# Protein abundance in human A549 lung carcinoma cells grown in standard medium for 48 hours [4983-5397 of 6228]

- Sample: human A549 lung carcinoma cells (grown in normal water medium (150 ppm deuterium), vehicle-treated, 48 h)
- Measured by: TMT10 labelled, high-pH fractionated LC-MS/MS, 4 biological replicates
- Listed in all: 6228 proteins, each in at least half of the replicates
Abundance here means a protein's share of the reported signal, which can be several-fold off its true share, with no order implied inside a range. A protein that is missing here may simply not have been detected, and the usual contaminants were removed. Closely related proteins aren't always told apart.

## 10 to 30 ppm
gene name	protein id	protein name
ABL1	P00519	Tyrosine-protein kinase ABL1
ACTR8	Q9H981	Actin-related protein 8
AGPAT3	Q9NRZ7	1-acyl-sn-glycerol-3-phosphate acyltransferase gamma
AJUBA	Q96IF1	LIM domain-containing protein ajuba
ALDH1L2	Q3SY69	Mitochondrial 10-formyltetrahydrofolate dehydrogenase
ALG13	Q9NP73	UDP-N-acetylglucosamine transferase subunit ALG13
ALKBH2	Q6NS38	DNA oxidative demethylase ALKBH2
AMD1	P17707	S-adenosylmethionine decarboxylase proenzyme
AMOTL2	Q9Y2J4	Angiomotin-like protein 2
ANAPC4	Q9UJX5	Anaphase-promoting complex subunit 4
ANKS3	Q6ZW76	Ankyrin repeat and SAM domain-containing protein 3
AP4B1	Q9Y6B7	AP-4 complex subunit beta-1
AP4S1	Q9Y587	AP-4 complex subunit sigma-1
ARHGAP26	Q9UNA1	Rho GTPase-activating protein 26
ARHGEF12	Q9NZN5	Rho guanine nucleotide exchange factor 12
ARL2BP	Q9Y2Y0	ADP-ribosylation factor-like protein 2-binding protein
ATG2B	Q96BY7	Autophagy-related protein 2 homolog B
ATM	Q13315	Serine-protein kinase ATM
ATP6AP1	Q15904	V-type proton ATPase subunit S1
ATP9A	O75110	Probable phospholipid-transporting ATPase IIA
AVL9	Q8NBF6	Late secretory pathway protein AVL9 homolog
BAIAP2L2	Q6UXY1	BAR/IMD domain-containing adapter protein 2-like 2
BDP1/CSTF1	A6H8Y1	Transcription factor TFIIIB component B'' homolog
BEND5	Q7L4P6	BEN domain-containing protein 5
BRMS1L	Q5PSV4	Breast cancer metastasis-suppressor 1-like protein
BUB1	O43683	Mitotic checkpoint serine/threonine-protein kinase BUB1
C18orf32	Q8TCD1	UPF0729 protein C18orf32
C1orf198	Q9H425	Uncharacterized protein C1orf198
C1QTNF3	Q9BXJ4	Complement C1q tumor necrosis factor-related protein 3
C1S	P09871	Complement C1s subcomponent
C3orf33	Q6P1S2	Protein C3orf33
C6orf120	Q7Z4R8	UPF0669 protein C6orf120
C8orf82	Q6P1X6	UPF0598 protein C8orf82
CAPN5	O15484	Calpain-5
CBLL1	Q75N03	E3 ubiquitin-protein ligase Hakai
CCDC167	Q9P0B6	Coiled-coil domain-containing protein 167
CDH17	Q12864	Cadherin-17
CDK17	Q00537	Cyclin-dependent kinase 17
CDK2AP1/CDK2AP2	O14519	Cyclin-dependent kinase 2-associated protein 1
CDK5RAP1	Q96SZ6	Mitochondrial tRNA methylthiotransferase CDK5RAP1
CDKAL1	Q5VV42	Threonylcarbamoyladenosine tRNA methylthiotransferase
CEP170B	Q9Y4F5	Centrosomal protein of 170 kDa protein B
CEP350	Q5VT06	Centrosome-associated protein 350
CEP43	O95684	Centrosomal protein 43
CHD7	Q9P2D1	Chromodomain-helicase-DNA-binding protein 7
CHD9	Q3L8U1	Chromodomain-helicase-DNA-binding protein 9
CHPT1	Q8WUD6	Cholinephosphotransferase 1
CHTF18	Q8WVB6	Chromosome transmission fidelity protein 18 homolog
CIAO2A	Q9H5X1	Cytosolic iron-sulfur assembly component 2A
CINP	Q9BW66	Cyclin-dependent kinase 2-interacting protein
CIR1	Q86X95	Corepressor interacting with RBPJ 1
CKAP2L	Q8IYA6	Cytoskeleton-associated protein 2-like
CMC1	Q7Z7K0	COX assembly mitochondrial protein homolog
CMTM6	Q9NX76	CKLF-like MARVEL transmembrane domain-containing protein 6
CNNM3	Q8NE01	Metal transporter CNNM3
CNOT4	O95628	CCR4-NOT transcription complex subunit 4
CNOT7	Q9UIV1	CCR4-NOT transcription complex subunit 7
COL4A1	P02462	Collagen alpha-1(IV) chain
COL6A1	P12109	Collagen alpha-1(VI) chain
COL7A1	Q02388	Collagen alpha-1(VII) chain
COX20	Q5RI15	Cytochrome c oxidase assembly protein COX20, mitochondrial
CPM	P14384	Carboxypeptidase M
CPNE8/CPNE5	Q86YQ8	Copine-8
CRBN	Q96SW2	Protein cereblon
CRIPT	Q9P021	Cysteine-rich PDZ-binding protein
CRYBG3	Q68DQ2	Very large A-kinase anchor protein
CSGALNACT1	Q8TDX6	Chondroitin sulfate N-acetylgalactosaminyltransferase 1
CTSC	P53634	Dipeptidyl peptidase 1
CTU1	Q7Z7A3	Cytoplasmic tRNA 2-thiolation protein 1
CXXC1	Q9P0U4	CXXC-type zinc finger protein 1
CYFIP2	Q96F07	Cytoplasmic FMR1-interacting protein 2
DCDC2	Q9UHG0	Doublecortin domain-containing protein 2
DDX19B	Q9UMR2	ATP-dependent RNA helicase DDX19B
DDX49	Q9Y6V7	Probable ATP-dependent RNA helicase DDX49
DHCR24	Q15392	Delta(24)-sterol reductase
DHPS	P49366	Deoxyhypusine synthase
DHRS7B	Q6IAN0	Dehydrogenase/reductase SDR family member 7B
DHX40	Q8IX18	Probable ATP-dependent RNA helicase DHX40
DOCK4	Q8N1I0	Dedicator of cytokinesis protein 4
DPM3	Q9P2X0	Dolichol-phosphate mannosyltransferase subunit 3
DPY30	Q9C005	Protein dpy-30 homolog
DTX3L	Q8TDB6	E3 ubiquitin-protein ligase DTX3L
DUS1L	Q6P1R4	tRNA-dihydrouridine(16/17) synthase [NAD(P)(+)]-like
DYRK1B/DYRK1A	Q9Y463	Dual specificity tyrosine-phosphorylation-regulated kinase 1B
EDEM3	Q9BZQ6	ER degradation-enhancing alpha-mannosidase-like protein 3
EML3	Q32P44	Echinoderm microtubule-associated protein-like 3
ENGASE	Q8NFI3	Cytosolic endo-beta-N-acetylglucosaminidase
ENOSF1	Q7L5Y1	Mitochondrial enolase superfamily member 1
ERCC1	P07992	DNA excision repair protein ERCC-1
EREG	O14944	Proepiregulin
ETFDH	Q16134	Electron transfer flavoprotein-ubiquinone oxidoreductase, mitochondrial
EXT2	Q93063	Exostosin-2
FAM133B	Q5BKY9	Protein FAM133B
FAM204A	Q9H8W3	Protein FAM204A
FAM76B	Q5HYJ3	Protein FAM76B
FAM83D	Q9H4H8	Protein FAM83D
FARP1	Q9Y4F1	FERM, ARHGEF and pleckstrin domain-containing protein 1
FBXL20	Q96IG2	F-box/LRR-repeat protein 20
FBXO21	O94952	F-box only protein 21
FBXO28	Q9NVF7	F-box only protein 28
FHIP1B	Q8N612	FHF complex subunit HOOK-interacting protein 1B
FOXRED1	Q96CU9	FAD-dependent oxidoreductase domain-containing protein 1
FPGT	O14772	Fucose-1-phosphate guanylyltransferase
FRAS1	Q86XX4	Extracellular matrix organizing protein FRAS1
FSAF1	Q8NDD1	40S small subunit processome assembly factor 1
FUCA1	P04066	Tissue alpha-L-fucosidase
GABPB1	Q06547	GA-binding protein subunit beta-1
GALNT4	Q8N4A0	Polypeptide N-acetylgalactosaminyltransferase 4
GATD1	Q8NB37	Glutamine amidotransferase-like class 1 domain-containing protein 1
GCNT3	O95395	Beta-1,3-galactosyl-O-glycosyl-glycoprotein beta-1,6-N-acetylglucosaminyltransferase 3
GDE1	Q9NZC3	Glycerophosphodiester phosphodiesterase 1
GID8	Q9NWU2	Glucose-induced degradation protein 8 homolog
GIGYF1	O75420	GRB10-interacting GYF protein 1
GLRX5	Q86SX6	Glutaredoxin-related protein 5, mitochondrial
GMNN	O75496	Geminin
GOLPH3	Q9H4A6	Golgi phosphoprotein 3
GOSR2	O14653	Golgi SNAP receptor complex member 2
GPS2	Q13227	G protein pathway suppressor 2
GRAMD1C	Q8IYS0	Protein Aster-C
GRK2	P25098	Beta-adrenergic receptor kinase 1
GTPBP1	O00178	GTP-binding protein 1
GTPBP10	A4D1E9	GTP-binding protein 10
H6PD	O95479	GDH/6PGL endoplasmic bifunctional protein
HAUS2	Q9NVX0	HAUS augmin-like complex subunit 2
HAUS5	O94927	HAUS augmin-like complex subunit 5
HAX1	O00165	HCLS1-associated protein X-1
HDHD3	Q9BSH5	Haloacid dehalogenase-like hydrolase domain-containing protein 3
HEATR5A	Q86XA9	HEAT repeat-containing protein 5A
HEMK2	Q9Y5N5	Methyltransferase HEMK2
HGFAC	Q04756	Hepatocyte growth factor activator serine protease
HINT3	Q9NQE9	Adenosine 5'-monophosphoramidase HINT3
HLCS	P50747	Biotin--protein ligase
HMG20B	Q9P0W2	SWI/SNF-related matrix-associated actin-dependent regulator of chromatin subfamily E member 1-related
HPS6	Q86YV9	BLOC-2 complex member HPS6
HYDIN	Q4G0P3	Hydrocephalus-inducing protein homolog
IBA57	Q5T440	Iron-sulfur cluster assembly factor IBA57, mitochondrial
IFRD2	Q12894	Interferon-related developmental regulator 2
IFT25	Q9Y547	Intraflagellar transport protein 25 homolog
ING1	Q9UK53	Inhibitor of growth protein 1
ING4	Q9UNL4	Inhibitor of growth protein 4
IRS1	P35568	Insulin receptor substrate 1
ITPR2/ITPR1	Q14571	Inositol 1,4,5-trisphosphate-gated calcium channel ITPR2
JMY	Q8N9B5	Junction-mediating and -regulatory protein
KDM5C	P41229	Lysine-specific demethylase 5C
KHNYN	O15037	Protein KHNYN
KIAA0753	Q2KHM9	Protein moonraker
KIF20B	Q96Q89	Kinesin-like protein KIF20B
KIRREL1	Q96J84	Kin of IRRE-like protein 1
KLHL11	Q9NVR0	Kelch-like protein 11
KMT2B	Q9UMN6	Histone-lysine N-methyltransferase 2B
KSR1	Q8IVT5	Kinase suppressor of Ras 1
LDLRAP1	Q5SW96	Low density lipoprotein receptor adapter protein 1
LIMD2	Q9BT23	LIM domain-containing protein 2
LPIN3	Q9BQK8	Phosphatidate phosphatase LPIN3
LRIF1	Q5T3J3	Ligand-dependent nuclear receptor-interacting factor 1
LYRM4	Q9HD34	LYR motif-containing protein 4
MARF1	Q9Y4F3	Meiosis regulator and mRNA stability factor 1
MASTL	Q96GX5	Serine/threonine-protein kinase greatwall
MBD2	Q9UBB5	Methyl-CpG-binding domain protein 2
MBNL2	Q5VZF2	Muscleblind-like protein 2
MBP	P02686	Myelin basic protein
MCAM	P43121	Cell surface glycoprotein MUC18
MDP1	Q86V88	Magnesium-dependent phosphatase 1
MED14	O60244	Mediator of RNA polymerase II transcription subunit 14
MED7	O43513	Mediator of RNA polymerase II transcription subunit 7
METTL15/METTL15P1	A6NJ78	12S rRNA N(4)-cytidine methyltransferase METTL15
MGRN1	O60291	E3 ubiquitin-protein ligase MGRN1
Mgu	P10746	Uroporphyrinogen-III synthase
MIB1	Q86YT6	E3 ubiquitin-protein ligase MIB1
MINK1	Q8N4C8	Misshapen-like kinase 1
MOCS2	O96007	Molybdopterin synthase catalytic subunit
MORC4	Q8TE76	MORC family CW-type zinc finger protein 4
MRTFA	Q969V6	Myocardin-related transcription factor A
MT-ND4	P03905	NADH-ubiquinone oxidoreductase chain 4
MTNAP1	Q9BSJ5	Mitochondrial nucleoid-associated protein 1
MUL1	Q969V5	Mitochondrial ubiquitin ligase activator of NFKB 1
MYL3/MYL1	P08590	Myosin light chain 3
MYL9	P24844	Myosin regulatory light polypeptide 9
MYO5C	Q9NQX4	Unconventional myosin-Vc
NAA38	Q9BRA0	N-alpha-acetyltransferase 38, NatC auxiliary subunit
NAB2/NAB1	Q15742	NGFI-A-binding protein 2
NAV2	Q8IVL1	Neuron navigator 2
NCAPH2	Q6IBW4	Condensin-2 complex subunit H2
NCDN	Q9UBB6	Neurochondrin
NCOA4	Q13772	Nuclear receptor coactivator 4
NDUFA3	O95167	NADH dehydrogenase [ubiquinone] 1 alpha subcomplex subunit 3
NDUFA5	Q16718	NADH dehydrogenase [ubiquinone] 1 alpha subcomplex subunit 5
NEXN	Q0ZGT2	Nexilin
NFIA/NFIX	Q12857	Nuclear factor 1 A-type
NKTR	P30414	NK-tumor recognition protein
NR2C2AP	Q86WQ0	Nuclear receptor 2C2-associated protein
NRF1	Q16656	Nuclear respiratory factor 1
NTHL1	P78549	Endonuclease III-like protein 1
NTRK3	Q16288	NT-3 growth factor receptor
NUDT16	Q96DE0	U8 snoRNA-decapping enzyme
NUDT2	P50583	Bis(5'-nucleosyl)-tetraphosphatase [asymmetrical]
NUF2	Q9BZD4	Kinetochore protein Nuf2
NUP42	O15504	Nucleoporin NUP42
OBI1	Q5W0B1	ORC ubiquitin ligase 1
OSBPL2	Q9H1P3	Oxysterol-binding protein-related protein 2
OSTM1	Q86WC4	Osteopetrosis-associated transmembrane protein 1
OXCT1	P55809	Succinyl-CoA:3-ketoacid coenzyme A transferase 1, mitochondrial
P3H4	Q92791	Endoplasmic reticulum protein SC65
PBLD	P30039	Phenazine biosynthesis-like domain-containing protein
PCTP	Q9UKL6	Phosphatidylcholine transfer protein
PDCL	Q13371	Phosducin-like protein
PDE4DIP	Q5VU43	Myomegalin
PDK3	Q15120	[Pyruvate dehydrogenase (acetyl-transferring)] kinase isozyme 3, mitochondrial
PEAK1	Q9H792	Inactive tyrosine-protein kinase PEAK1
PEX13	Q92968	Peroxisomal membrane protein PEX13
PEX3	P56589	Peroxisomal biogenesis factor 3
PEX5	P50542	Peroxisomal targeting signal 1 receptor
PHYH	O14832	Phytanoyl-CoA dioxygenase, peroxisomal
PIMREG	Q9BSJ6	Protein PIMREG
PLD1	Q13393	Phospholipase D1
PLEKHO2	Q8TD55	Pleckstrin homology domain-containing family O member 2
PLPP3	O14495	Phospholipid phosphatase 3
POGLUT2	Q6UW63	Protein O-glucosyltransferase 2
POGLUT3	Q7Z4H8	Protein O-glucosyltransferase 3
POLB	P06746	DNA polymerase beta
POLE4	Q9NR33	DNA polymerase epsilon subunit 4
POLG2	Q9UHN1	DNA polymerase subunit gamma-2
POLK	Q9UBT6	DNA polymerase kappa
POLR2M	P0CAP2	DNA-directed RNA polymerase II subunit GRINL1A
POLR3D	P05423	DNA-directed RNA polymerase III subunit RPC4
POLR3E	Q9NVU0	DNA-directed RNA polymerase III subunit RPC5
POTEE/POTEI/POTEF/…	Q6S8J3	POTE ankyrin domain family member E
POU2F1/POU2F3/POU2F2	P14859	POU domain, class 2, transcription factor 1
PPP1R11	O60927	E3 ubiquitin-protein ligase PPP1R11
PPP3CB	P16298	Serine/threonine-protein phosphatase 2B catalytic subunit beta isoform
PRKAA2	P54646	5'-AMP-activated protein kinase catalytic subunit alpha-2
PRKD2	Q9BZL6	Serine/threonine-protein kinase D2
PRR11	Q96HE9	Proline-rich protein 11
PSEN2	P49810	Presenilin-2
PTAR1	Q7Z6K3	Protein prenyltransferase alpha subunit repeat-containing protein 1
PTK7	Q13308	Inactive tyrosine-protein kinase 7
R3HDM1	Q15032	R3H domain-containing protein 1
RAB27A	P51159	Ras-related protein Rab-27A
RAB2B	Q8WUD1	Ras-related protein Rab-2B
RAB4B	P61018	Ras-related protein Rab-4B
RABIF	P47224	Guanine nucleotide exchange factor MSS4
RAF1	P04049	RAF proto-oncogene serine/threonine-protein kinase
RALGAPB	Q86X10	Ral GTPase-activating protein subunit beta
RANBP9	Q96S59	Ran-binding protein 9
RASAL2	Q9UJF2	Ras GTPase-activating protein nGAP
RBM24/RBM38	Q9BX46	RNA-binding protein 24
RBMXL1	Q96E39	RNA binding motif protein, X-linked-like-1
RBPMS	Q93062	RNA-binding protein with multiple splicing
RCOR1	Q9UKL0	REST corepressor 1
REEP3	Q6NUK4	Receptor expression-enhancing protein 3
RFTN1	Q14699	Raftlin
RIC1	Q4ADV7	Guanine nucleotide exchange factor subunit RIC1
RMI1	Q9H9A7	RecQ-mediated genome instability protein 1
RNF123	Q5XPI4	E3 ubiquitin-protein ligase RNF123
RNF169	Q8NCN4	E3 ubiquitin-protein ligase RNF169
ROBO1	Q9Y6N7	Roundabout homolog 1
RP9	Q8TA86	Retinitis pigmentosa 9 protein
RPAIN	Q86UA6	RPA-interacting protein
RPAP2	Q8IXW5	Putative RNA polymerase II subunit B1 CTD phosphatase RPAP2
RSBN1L	Q6PCB5	Lysine-specific demethylase RSBN1L
RYBP	Q8N488	RING1 and YY1-binding protein
S100A2	P29034	Protein S100-A2
S100A9	P06702	Protein S100-A9
SAMD1	Q6SPF0	Sterile alpha motif domain-containing protein 1
SAMD9	Q5K651	Sterile alpha motif domain-containing protein 9
SARG	Q9BW04	Specifically androgen-regulated gene protein
SDC4	P31431	Syndecan-4
SEC11C	Q9BY50	Signal peptidase complex catalytic subunit SEC11C
SEC14L4	Q9UDX3	SEC14-like protein 4
SELENOO	Q9BVL4	Protein adenylyltransferase SelO, mitochondrial
SENP1	Q9P0U3	Sentrin-specific protease 1
SETD1A	O15047	Histone-lysine N-methyltransferase SETD1A
SHPK	Q9UHJ6	Sedoheptulokinase
SIRT2	Q8IXJ6	NAD-dependent protein deacetylase sirtuin-2
SKA3	Q8IX90	Spindle and kinetochore-associated protein 3
SLC23A2	Q9UGH3	Solute carrier family 23 member 2
SLC25A40	Q8TBP6	Mitochondrial glutathione transporter SLC25A40
SLC25A46	Q96AG3	Mitochondrial outer membrane protein SLC25A46
SLC30A7	Q8NEW0	Zinc transporter 7
SLC31A1	O15431	High affinity copper uptake protein 1
SLC35F6	Q8N357	Solute carrier family 35 member F6
SMAP2	Q8WU79	Stromal membrane-associated protein 2
SMCR8	Q8TEV9	Guanine nucleotide exchange protein SMCR8
SMURF2	Q9HAU4	E3 ubiquitin-protein ligase SMURF2
SMYD3	Q9H7B4	Histone-lysine N-methyltransferase SMYD3
SNAP25	P60880	Synaptosomal-associated protein 25
SNAPC5	O75971	snRNA-activating protein complex subunit 5
SNIP1	Q8TAD8	Smad nuclear-interacting protein 1
SPG7	Q9UQ90	Mitochondrial inner membrane m-AAA protease component paraplegin
SSH1	Q8WYL5	Protein phosphatase Slingshot homolog 1
SSH3	Q8TE77	Protein phosphatase Slingshot homolog 3
STARD3	Q14849	StAR-related lipid transfer protein 3
STX6	O43752	Syntaxin-6
SULT2B1	O00204	Sulfotransferase 2B1
SUN2	Q9UH99	SUN domain-containing protein 2
SURF2	Q15527	Surfeit locus protein 2
SYT1	P21579	Synaptotagmin-1
TAOK2	Q9UL54	Serine/threonine-protein kinase TAO2
TBC1D10A	Q9BXI6	TBC1 domain family member 10A
TBX3	O15119	T-box transcription factor TBX3
TCEAL1	Q15170	Transcription elongation factor A protein-like 1
TCEAL3/TCEAL6/TCEAL5	Q969E4	Transcription elongation factor A protein-like 3
TCF12	Q99081	Transcription factor 12
TDP2	O95551	Tyrosyl-DNA phosphodiesterase 2
TGFB2	P61812	Transforming growth factor beta-2 proprotein
THBS1	P07996	Thrombospondin-1
TIMM8A	O60220	Mitochondrial import inner membrane translocase subunit Tim8 A
TIMM8B	Q9Y5J9	Mitochondrial import inner membrane translocase subunit Tim8 B
TMED1	Q13445	Transmembrane emp24 domain-containing protein 1
TMEM115	Q12893	Transmembrane protein 115
TMEM237	Q96Q45	Transmembrane protein 237
TMEM259	Q4ZIN3	Membralin
TMEM87A	Q8NBN3	Transmembrane protein 87A
TMEM97	Q5BJF2	Sigma intracellular receptor 2
TNRC6A	Q8NDV7	Trinucleotide repeat-containing gene 6A protein
TOMM7	Q9P0U1	Mitochondrial import receptor subunit TOM7 homolog
TOP3A	Q13472	DNA topoisomerase 3-alpha
TPRKB	Q9Y3C4	EKC/KEOPS complex subunit TPRKB
TRAPPC1	Q9Y5R8	Trafficking protein particle complex subunit 1
TRAPPC5	Q8IUR0	Trafficking protein particle complex subunit 5
TRAPPC9	Q96Q05	Trafficking protein particle complex subunit 9
TRIML2	Q8N7C3	Probable E3 ubiquitin-protein ligase TRIML2
TRMT2A	Q8IZ69	tRNA (uracil-5-)-methyltransferase homolog A
TRMT61B	Q9BVS5	tRNA (adenine(58)-N(1))-methyltransferase, mitochondrial
TSKU	Q8WUA8	Tsukushi
TSR2	Q969E8	Pre-rRNA-processing protein TSR2 homolog
TTC33	Q6PID6	Tetratricopeptide repeat protein 33
TTC38	Q5R3I4	Tetratricopeptide repeat protein 38
TTI2	Q6NXR4	TELO2-interacting protein 2
TUBB1	Q9H4B7	Tubulin beta-1 chain
TWNK	Q96RR1	Twinkle mtDNA helicase
TXNL4B	Q9NX01	Thioredoxin-like protein 4B
UBIAD1	Q9Y5Z9	UbiA prenyltransferase domain-containing protein 1
UBR1	Q8IWV7	E3 ubiquitin-protein ligase UBR1
UBTD2	Q8WUN7	Ubiquitin domain-containing protein 2
USP40	Q9NVE5	Ubiquitin carboxyl-terminal hydrolase 40
UVRAG	Q9P2Y5	UV radiation resistance-associated gene protein
VANGL1	Q8TAA9	Vang-like protein 1
VPS13A	Q96RL7	Intermembrane lipid transfer protein VPS13A
VPS26C	O14972	Vacuolar protein sorting-associated protein 26C
WASHC2A	Q641Q2	WASH complex subunit 2A
WBP4	O75554	WW domain-binding protein 4
WDR45	Q9Y484	WD repeat domain phosphoinositide-interacting protein 4
WDR81	Q562E7	WD repeat-containing protein 81
WDR83	Q9BRX9	WD repeat domain-containing protein 83
WIPF1	O43516	WAS/WASL-interacting protein family member 1
WWP1	Q9H0M0	NEDD4-like E3 ubiquitin-protein ligase WWP1
XPO6	Q96QU8	Exportin-6
YIF1B	Q5BJH7	Protein YIF1B
YRDC	Q86U90	Threonylcarbamoyl-AMP synthase
ZBTB7A	O95365	Zinc finger and BTB domain-containing protein 7A
ZFPL1	O95159	Zinc finger protein-like 1
ZMYND11	Q15326	Zinc finger MYND domain-containing protein 11
ZNF148	Q9UQR1	Zinc finger protein 148
ZNF217	O75362	Zinc finger protein 217
ZNF385A	Q96PM9	Zinc finger protein 385A
ZNF687	Q8N1G0	Zinc finger protein 687
ZWINT	O95229	Outer kinetochore KNL1 complex subunit ZWINT

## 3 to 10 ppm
gene name	accession	description
ADAT1	Q9BUB4	tRNA-specific adenosine deaminase 1
ANAPC16	Q96DE5	Anaphase-promoting complex subunit 16
AURKAIP1	Q9NWT8	Small ribosomal subunit protein mS38
BLOC1S4	Q9NUP1	Biogenesis of lysosome-related organelles complex 1 subunit 4
BRK1	Q8WUW1	Protein BRICK1
BSDC1	Q9NW68	BSD domain-containing protein 1
CASP9	P55211	Caspase-9
CDA	P32320	Cytidine deaminase
CDC25B/CDC25A	P30305	M-phase inducer phosphatase 2
CENPC	Q03188	Centromere protein C
DHTKD1	Q96HY7	2-oxoadipate dehydrogenase complex component E1
DKK1	O94907	Dickkopf-related protein 1
DOHH	Q9BU89	Deoxyhypusine hydroxylase
DPH1	Q9BZG8	2-(3-amino-3-carboxypropyl)histidine synthase subunit 1
DPY19L3	Q6ZPD9	Protein C-mannosyl-transferase DPY19L3
EPPK1	P58107	Epiplakin
ERCC5	P28715	DNA excision repair protein ERCC-5
FAM98C	Q17RN3	Protein FAM98C
FNTB	P49356	Protein farnesyltransferase subunit beta
FYTTD1	Q96QD9	UAP56-interacting factor
GEMIN7	Q9H840	Gem-associated protein 7
GPR107	Q5VW38	Protein GPR107
IFT56	A0AVF1	Intraflagellar transport protein 56
IRAK1	P51617	Interleukin-1 receptor-associated kinase 1
IRS2	Q9Y4H2	Insulin receptor substrate 2
KCTD5	Q9NXV2	BTB/POZ domain-containing protein KCTD5
MATN2	O00339	Matrilin-2
MBD1	Q9UIS9	Methyl-CpG-binding domain protein 1
MFSD5	Q6N075	Molybdate-anion transporter
MLYCD	O95822	Malonyl-CoA decarboxylase, mitochondrial
MRPS24	Q96EL2	Small ribosomal subunit protein uS3m
NARF	Q9UHQ1	Nuclear prelamin A recognition factor
NME7	Q9Y5B8	Nucleoside diphosphate kinase homolog 7
P3H3	Q8IVL6	Prolyl 3-hydroxylase 3
PCMTD1	Q96MG8	Protein-L-isoaspartate O-methyltransferase domain-containing protein 1
PDCD2	Q16342	Programmed cell death protein 2
PHKG2	P15735	Phosphorylase b kinase gamma catalytic chain, liver/testis isoform
PPP2R2D	Q66LE6	Serine/threonine-protein phosphatase 2A 55 kDa regulatory subunit B delta isoform
R3HCC1	Q9Y3T6	R3H and coiled-coil domain-containing protein 1
RBM4B	Q9BQ04	RNA-binding protein 4B
RETREG2	Q8NC44	Reticulophagy regulator 2
SIL1	Q9H173	Nucleotide exchange factor SIL1
SLC15A4	Q8N697	Solute carrier family 15 member 4
SLC22A5	O76082	Organic cation/carnitine transporter 2
SLC30A6	Q6NXT4	Zinc transporter 6
SRR	Q9GZT4	Serine racemase
STK11IP	Q8N1F8	Serine/threonine-protein kinase 11-interacting protein
SUPT7L	O94864	STAGA complex 65 subunit gamma
TAMM41	Q96BW9	Phosphatidate cytidylyltransferase, mitochondrial
TMEM132A	Q24JP5	Transmembrane protein 132A
TRIM11	Q96F44	E3 ubiquitin-protein ligase TRIM11
TTI1	O43156	TELO2-interacting protein 1 homolog
TYMP	P19971	Thymidine phosphorylase
UBE2A	P49459	Ubiquitin-conjugating enzyme E2 A
VPS13B	Q7Z7G8	Intermembrane lipid transfer protein VPS13B
WDR25	Q64LD2	WD repeat-containing protein 25
ZC3H3	Q8IXZ2	Zinc finger CCCH domain-containing protein 3